**NCU01655 ER membrane protein complex subunit 7 beta-sandwich domain-containing protein in Neurospora crassa [Q1K4Z0]**

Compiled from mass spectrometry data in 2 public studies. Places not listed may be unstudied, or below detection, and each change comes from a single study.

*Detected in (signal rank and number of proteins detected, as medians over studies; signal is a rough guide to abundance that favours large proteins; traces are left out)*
- cultured cells — #1900 of 3600 (1 study)
- mycelium — #2000 of 3600 (1 study)
- conidia — #2100 of 3600 (1 study)